# ndi-1 (Pyridine nucleotide-disulfide oxidoreductase) in Neurospora crassa

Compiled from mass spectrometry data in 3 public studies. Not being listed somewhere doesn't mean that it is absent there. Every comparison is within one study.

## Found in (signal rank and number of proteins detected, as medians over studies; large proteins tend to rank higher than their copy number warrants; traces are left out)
- cultured cells [#730 of 3200 (2 studies, 430 to 1000)]
- mycelium [#1200 of 3600 (1 study)]
- conidia [#1300 of 3600 (1 study)]